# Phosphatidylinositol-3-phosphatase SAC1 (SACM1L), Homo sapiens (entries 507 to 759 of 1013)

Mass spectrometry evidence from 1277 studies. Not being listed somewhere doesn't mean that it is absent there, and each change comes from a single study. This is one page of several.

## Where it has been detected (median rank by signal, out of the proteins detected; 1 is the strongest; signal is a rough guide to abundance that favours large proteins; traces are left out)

cardiac fibroblasts  no. 1300 of 3200 (2 studies, 1200 to 1400)
paraganglioma  no. 1400 of 3500 (1 study)
pancreatic stellate cells  no. 1500 of 4200 (1 study)
HFF cells infected with parasites (Toxoplasma gondii with Homo sapiens)  no. 1500 of 4000 (1 study)
CuFi-5 cells  no. 1400 of 3700 (1 study)
ES-2 cells  no. 1600 of 4800 (1 study)
double-positive cells  no. 1800 of 5800 (1 study)
gastric tumor tissue immune cells  no. 950 of 1600 (1 study)
chronic lymphocytic leukemia cells  no. 1500 of 3800 (3 studies, 800 to 1700)
MDA-MB-435 cells  no. 1100 of 2000 (1 study)
conventional CD4+ T cells  no. 1300 of 3000 (1 study)
SCC13 cells  no. 1600 of 4400 (1 study)
premotor cortex  no. 1400 of 3700 (1 study)
metastatic pancreatic ductal adenocarcinoma tumor  no. 2000 of 7000 (1 study)
A673 cells  no. 1800 of 5900 (2 studies, 1100 to 2500)
MDA-MB-415 cells  no. 1500 of 4000 (1 study)
DLD-1 cells  no. 1600 of 4200 (8 studies, middle half 1300 to 1800)
mature monocyte-derived dendritic cells (Homo sapiens with human herpesvirus 1)  no. 1500 of 3800 (1 study)
UMRC-2 cells  no. 1200 of 2400 (1 study)
OPM-2 cells  no. 2200 of 8100 (1 study)
pancreatic β-like cell spheroids  no. 1200 of 2400 (1 study)
neurons  no. 1800 of 5800 (1 study)
endometrium  no. 1500 of 4000 (1 study)
monocyte-derived mature dendritic cells (Homo sapiens with Human alphaherpesvirus 1)  no. 1500 of 3900 (1 study)
regulatory T cells  no. 1300 of 3100 (1 study)
DAOY cells  no. 1900 of 5900 (2 studies, 1800 to 1900)
fibroblastic foci  no. 1300 of 2700 (1 study)
MIA PaCa-2 cells  no. 1900 of 6100 (9 studies, middle half 1600 to 2300)
skin  no. 1500 of 3600 (8 studies, middle half 1300 to 2000)
Huh-7 Lunet cells  no. 1300 of 2700 (1 study)
ALL-SIL cells  no. 1400 of 3300 (1 study)
DKFZ-BT40 cells  no. 1800 of 5600 (1 study)
2102Ep cells  no. 1400 of 3200 (1 study)
SKOV3-IP1 cells  no. 2000 of 6300 (1 study)
heart  no. 1600 of 4300 (2 studies, 1500 to 1700)
left ventricle  no. 1700 of 5000 (5 studies, 1600 to 2300)
nasal epithelium ALI culture (Homo sapiens with Severe acute respiratory syndrome coronavirus 2)  no. 1600 of 4300 (1 study)
nasal epithelium ALI culture  no. 1600 of 4300 (1 study)
hepatocyte spheroids  no. 1400 of 3200 (3 studies, 940 to 2000)
telencephalic organoids  no. 1900 of 5900 (1 study)
MRC-5 cells  no. 1500 of 3500 (1 study)
alveoli  no. 930 of 1400 (1 study)
triple-negative breast cancer cells  no. 1200 of 2300 (1 study)
OE19 cells  no. 1400 of 3200 (1 study)
SK-MEL-147 cells  no. 2200 of 8000 (1 study)
A549 cells  no. 2000 of 6400 (24 studies, middle half 1700 to 2600)
glioblastoma tumor  no. 1400 of 3100 (1 study)
myotubes  no. 1300 of 2500 (3 studies, 870 to 1900)
gastric tumor stroma  no. 980 of 1500 (1 study)
JJN-3 cells  no. 2300 of 8400 (1 study)
transplanted colon organoids  no. 1700 of 4700 (1 study)
endothelial colony forming cells  no. 2300 of 8300 (1 study)
occipital cortex  no. 1500 of 3800 (1 study)
KURAMOCHI cells  no. 1800 of 5100 (1 study)
small airway  no. 1300 of 2600 (1 study)
lung tumor  no. 1700 of 4700 (5 studies, 1400 to 2400)
keratinocytes  no. 1600 of 3900 (4 studies, 1500 to 1600)
internal thoracic artery endothelial cells  no. 1400 of 3000 (1 study)
SD-1 cells  no. 1900 of 5700 (1 study)
C3A cells  no. 1500 of 3400 (1 study)
OCI-Ly1 cells  no. 2300 of 7900 (1 study)
SGBS preadipocytes  no. 1300 of 2600 (1 study)
colon organoids  no. 1900 of 5400 (2 studies, 1800 to 2000)
BT12 cells  no. 1200 of 2400 (1 study)
urinary bladder  no. 1700 of 4600 (1 study)
NIH:OVCAR-3 cells  no. 1800 of 4900 (1 study)
A549 cells (Homo sapiens with Influenza A virus)  no. 2200 of 7100 (4 studies, 1100 to 2900)
KARPAS-45 cells  no. 1500 of 3400 (1 study)
ReN-derived astrocytes  no. 1200 of 2300 (1 study)
meningioma  no. 1200 of 2100 (1 study)
Huh7 cells (Homo sapiens with Zika virus)  no. 1100 of 1800 (1 study)
myospheres  no. 1300 of 2500 (1 study)
temporal lobe  no. 1600 of 3800 (1 study)
frontal cortex  no. 1600 of 3900 (4 studies, 1500 to 3000)
AML blasts  no. 2000 of 5800 (2 studies, 760 to 3200)
Huh7 cells (Homo sapiens with Dengue virus)  no. 1100 of 1800 (1 study)
CHLA-266 cells  no. 1400 of 2700 (1 study)
H1688 cells  no. 1200 of 2200 (1 study)
bronchial epithelial cells  no. 1800 of 4600 (2 studies, 1300 to 2200)
U2OS cells  no. 1900 of 5400 (17 studies, middle half 1200 to 2200)
jejunal enteroids  no. 2100 of 6700 (1 study)
left atrial appendage  no. 1200 of 2200 (1 study)
RC-K8 cells  no. 2300 of 7800 (1 study)
HSB-2 cells  no. 1500 of 3300 (1 study)
A431 cells  no. 2300 of 7900 (3 studies, 2200 to 5000)
pancreatic cancer cells  no. 2100 of 6300 (3 studies, 710 to 2200)
adrenal medulla  no. 1300 of 2400 (1 study)
MUTZ-3 cells  no. 1700 of 4200 (1 study)
SK-MEL-2 cells  no. 2200 of 6600 (1 study)
AsPC-1 cells  no. 2000 of 5300 (2 studies, 1400 to 2500)
MCF-7 cells  no. 2100 of 6400 (21 studies, middle half 1600 to 2500)
UT-7 cells  no. 2000 of 5900 (1 study)
QH cells  no. 1600 of 3500 (1 study)
HMC3 cells  no. 2400 of 8100 (2 studies, 1500 to 3400)
dermal lymphatic endothelial cells  no. 1800 of 4600 (1 study)
right atrium  no. 1900 of 5200 (2 studies, 1600 to 2300)
A375R cells  no. 2000 of 5600 (1 study)
H9 embryonic stem cells  no. 1800 of 4600 (1 study)
QBI-293 cells  no. 2300 of 7000 (1 study)
imBMEP-A cells  no. 1600 of 3500 (1 study)
Huh1 cells  no. 2100 of 5900 (2 studies, 1800 to 2300)
embryoid bodies  no. 2300 of 7200 (1 study)
fibroblasts (Homo sapiens with human cytomegalovirus)  no. 2200 of 6600 (1 study)
Huh7 xenograft tumor (Homo sapiens with Mus musculus)  no. 1800 of 4400 (1 study)
NT2-D1 cells  no. 1900 of 4800 (1 study)
ascending colon  no. 1300 of 2300 (1 study)
ACH-3P cells  no. 1400 of 2600 (1 study)
HCT116 cells  no. 2100 of 5800 (27 studies, middle half 1700 to 2500)
NCI-H1650 cells  no. 1600 of 3300 (1 study)
iPSC-derived myoblasts  no. 2100 of 5700 (1 study)
vertebra  no. 2100 of 5700 (1 study)
H1944 cells  no. 1400 of 2700 (1 study)
KGN cells  no. 1900 of 4600 (2 studies, 1500 to 2200)
trophoblast stem cells  no. 2000 of 5200 (2 studies, 1700 to 2300)
colon submucosa/wall  no. 1500 of 3000 (1 study)
hTERT-BJ-5ta fibroblasts  no. 1300 of 2300 (1 study)
HEL cells  no. 2100 of 5500 (1 study)
brain microvascular endothelial cells  no. 1900 of 4900 (5 studies, 1700 to 3000)
JHOC-5 cells  no. 2300 of 6900 (2 studies)
Huh7 cells (Homo sapiens with Poliovirus)  no. 1200 of 1800 (1 study)
HepaRG cells  no. 1300 of 2200 (3 studies, 1300 to 1400)
neuroblastoma cells  no. 1700 of 3800 (1 study)
patient-derived glioblastoma cells  no. 1800 of 4100 (1 study)
monocytes  no. 1500 of 2900 (4 studies, 360 to 1600)
IGROV1 cells  no. 2000 of 5200 (1 study)
brainstem organoids  no. 1500 of 3000 (1 study)
high-grade glioma  no. 1700 of 3500 (2 studies, 1200 to 2100)
breast tumor  no. 1800 of 4100 (7 studies, 1100 to 2100)
LNCaP-abl cells  no. 1200 of 1900 (1 study)
EGI-1 cells  no. 2200 of 5800 (1 study)
air-liquid interface bronchial epithelial cultures (Homo sapiens with Rhinovirus C)  no. 1200 of 1900 (1 study)
ileum  no. 1700 of 3500 (1 study)
A549-ACE2 cells (Homo sapiens with Severe acute respiratory syndrome coronavirus 2)  no. 2200 of 5700 (3 studies, 1600 to 2800)
SK-N-BE(2)-C cells  no. 2000 of 4700 (1 study)
OMM2.5 cells  no. 1700 of 3400 (1 study)
A-498 cells  no. 2500 of 7400 (1 study)
THP-1 cells (Homo sapiens with Mycobacterium marinum)  no. 1600 of 3100 (1 study)
thyroid  no. 1400 of 2200 (1 study)
A549-ACE2 cells  no. 2200 of 5700 (3 studies, 1600 to 2700)
OE33 cells  no. 2000 of 4600 (2 studies, 1500 to 2400)
Patu-T cells  no. 1500 of 2800 (1 study)
SW480 and SW620 cells  no. 1800 of 3700 (1 study)
143B cells  no. 2000 of 4500 (1 study)
pancreatic tumor epithelium  no. 1600 of 3200 (1 study)
B-ALL cells  no. 1300 of 1800 (1 study)
LN-18 cells  no. 1400 of 2300 (1 study)
kidney organoids  no. 1900 of 4200 (1 study)
LS174T cells  no. 2000 of 4700 (2 studies, 1600 to 2400)
colorectal adenoma  no. 2100 of 5200 (2 studies, 1700 to 2600)
HepAD38 cells  no. 2000 of 4400 (1 study)
LPS141 cells  no. 2400 of 6600 (1 study)
AGS cells  no. 2200 of 5300 (3 studies, 2000 to 2800)
PeTa cells  no. 1800 of 3700 (1 study)
iPSC-derived podocytes  no. 1700 of 3400 (1 study)
Panc 10.05 cells  no. 2200 of 5500 (1 study)
OECM-1 cells  no. 2400 of 6700 (1 study)
SK-MEL-239 cells  no. 2100 of 4700 (1 study)
umbilical vein endothelial cells  no. 2300 of 5600 (4 studies, 1400 to 2700)
cytotrophoblast progenitor cells  no. 1600 of 2900 (1 study)
sensorimotor cortex  no. 1700 of 3200 (1 study)
SK-N-SH cells (Homo sapiens with Japanese encephalitis virus)  no. 1700 of 3200 (1 study)
ERα-CALUX cells  no. 2100 of 4700 (1 study)
brown adipocytes  no. 1700 of 3100 (1 study)
HFF-1 cells (Homo sapiens with Monkeypox virus)  no. 1700 of 3000 (1 study)
SW48 cells  no. 1800 of 3400 (1 study)
NUGC cells  no. 1500 of 2200 (1 study)
middle temporal gyrus  no. 1800 of 3200 (1 study)
MelJuSo cells  no. 2200 of 5000 (2 studies, 1300 to 3100)
HPB-ALL cells  no. 1800 of 3200 (1 study)
HBEC3-KT cells  no. 2100 of 4600 (1 study)
iPSC-derived midbrain progenitor cells  no. 2500 of 6700 (1 study)
luminal progenitor cells  no. 2400 of 5800 (1 study)
hippocampus  no. 2200 of 4800 (3 studies, 1700 to 2600)
cardiac organoids  no. 2300 of 5200 (2 studies, 1800 to 2700)
ventricular zone  no. 1600 of 2600 (1 study)
SK-HEP-1 cells  no. 1900 of 3600 (1 study)
myocardium  no. 2500 of 6000 (1 study)
left ventricle myocardium  no. 1600 of 2700 (1 study)
SK-N-SH cells  no. 1800 of 3300 (1 study)
SK-N-SH cells (Homo sapiens with West Nile virus)  no. 1800 of 3200 (1 study)
bronchial epithelial cells (Homo sapiens with Severe acute respiratory syndrome coronavirus 2)  no. 2400 of 5400 (1 study)
cortical plate  no. 1700 of 2600 (1 study)
cultured breast cell line  no. 2700 of 6900 (1 study)
LN-229 cells  no. 1800 of 2900 (1 study)
EA.hy926 cells  no. 2900 of 7900 (2 studies, 1700 to 4200)
HFFF-TERT fibroblasts (Homo sapiens with human cytomegalovirus)  no. 2500 of 5800 (1 study)
head and neck squamous cell carcinoma tumor  no. 3200 of 9200 (1 study)
CaOV3 cells  no. 2400 of 5000 (1 study)
intestinal epithelial cell monolayers  no. 2500 of 5500 (1 study)
HUVEC-CS cells  no. 2600 of 5900 (1 study)
coronary artery smooth muscle cells  no. 2000 of 3600 (2 studies, 1800 to 2100)
cholangiocytes  no. 2900 of 7500 (1 study)
carotid atherosclerotic plaque  no. 2200 of 4400 (1 study)
HK-2 cells  no. 2300 of 4600 (2 studies, 1500 to 3000)
right atrial appendage  no. 2100 of 3900 (1 study)
infrarenal aorta  no. 1600 of 2300 (1 study)
ChiPS4 cells  no. 2100 of 3900 (1 study)
tumor-associated macrophages  no. 2300 of 4700 (2 studies, 1200 to 3400)
AMO-1 cells  no. 2500 of 5300 (1 study)
podocytes  no. 1900 of 2900 (1 study)
pluripotent stem cell-derived neurons  no. 2200 of 4100 (1 study)
LP-1 cells  no. 3100 of 8100 (1 study)
NCH82 cells  no. 1800 of 2600 (1 study)
pancreatic ductal adenocarcinoma xenograft (Homo sapiens with Mus musculus)  no. 1800 of 2800 (1 study)
SeAx cells  no. 2100 of 3500 (1 study)
neural stem cell spheroids  no. 1800 of 2600 (1 study)
interventricular septum  no. 2600 of 5400 (1 study)
bronchial epithelial cells (Homo sapiens with Severe acute respiratory syndrome-related coronavirus)  no. 2600 of 5400 (1 study)
SK-OV-3 cells  no. 2500 of 4900 (2 studies, 2400 to 2600)
DU145 cells  no. 2800 of 6200 (2 studies, 1700 to 3900)
coronary artery endothelial cells  no. 2200 of 3900 (2 studies, 2000 to 2500)
HMEC-1 cells  no. 2100 of 3300 (1 study)
hCMEC/D3 cells  no. 2700 of 5500 (2 studies, 2200 to 3100)
N/TERT keratinocytes  no. 2500 of 4700 (1 study)
A549-ACE2 cells (Homo sapiens with Severe acute respiratory syndrome-related coronavirus)  no. 2700 of 5700 (1 study)
H226 cells  no. 2000 of 3100 (1 study)
tonsil  no. 2600 of 5000 (1 study)
NCI-H2030 cells  no. 2700 of 5600 (2 studies, 2700 to 2800)
intracellular in epithelial cells (Pseudomonas aeruginosa with Homo sapiens)  no. 2400 of 4200 (1 study)
MO3.13 cells  no. 2100 of 3200 (1 study)
RPTEC/TERT1 cells  no. 2300 of 4000 (1 study)
brain organoids (Homo sapiens with Oropouche virus)  no. 2700 of 5200 (1 study)
SNU-387 cells  no. 3000 of 6300 (2 studies, 2800 to 3100)
A549 cells (Homo sapiens with Influenza B virus)  no. 2700 of 5300 (1 study)
naive pluripotent stem cells  no. 2500 of 4300 (1 study)
BT40 cells  no. 2600 of 4600 (1 study)
Flp-In 293 cells  no. 3300 of 7700 (1 study)
HSC-6 cells  no. 2200 of 3200 (1 study)
aortic smooth muscle cells  no. 2800 of 5300 (1 study)
motor cortex  no. 2100 of 3000 (1 study)
SK-N-SH cells (Homo sapiens with Severe acute respiratory syndrome coronavirus 2)  no. 2700 of 4600 (1 study)
skeletal muscle  no. 2700 of 4400 (2 studies, 2200 to 3100)
lung microvascular endothelial cells  no. 2700 of 4600 (1 study)
rectal cancer  no. 2600 of 4000 (1 study)
HEK293T cells (Homo sapiens with Severe acute respiratory syndrome coronavirus 2)  no. 2900 of 5200 (1 study)
Ewing sarcoma cells  no. 3600 of 7300 (1 study)
A549 cells (Homo sapiens with Severe acute respiratory syndrome coronavirus 2)  no. 3000 of 4500 (3 studies, 1700 to 3000)
RCC4 cells  no. 3600 of 6300 (1 study)
soleus muscle  no. 3100 of 4700 (2 studies, 2400 to 3800)
EBC-1 cells  no. 3900 of 7100 (1 study)
hippocampal graft (Homo sapiens with Mus musculus)  no. 4100 of 7600 (1 study)
stem cell-derived islets  no. 3300 of 4700 (1 study)
MD55A3 cells  no. 4700 of 7700 (1 study)

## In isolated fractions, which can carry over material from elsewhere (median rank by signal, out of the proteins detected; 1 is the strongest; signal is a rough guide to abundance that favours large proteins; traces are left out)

HEK293T cells, REEP5-positive ER membrane vesicles  no. 48 of 3700 (1 study)
HEK293T cells, SEC61b-positive ER membrane vesicles  no. 38 of 1700 (1 study)
metastatic melanoma tissue, extracellular vesicles  no. 87 of 6000 (1 study)
lung adenocarcinoma cell lines, membranes  no. 55 of 2200 (1 study)
K562 cells, lysosomes  no. 100 of 3700 (1 study)
PC-3 cells, membranes  no. 130 of 4600 (1 study)
retinal pigment epithelium, mitochondria-enriched fraction  no. 120 of 4100 (1 study)
Caco-2 cells, membranes  no. 130 of 2600 (1 study)
IMR-5 cells, plasma membrane  no. 180 of 4500 (1 study)
K562 cells, lysosomal insoluble fraction  no. 200 of 3600 (1 study)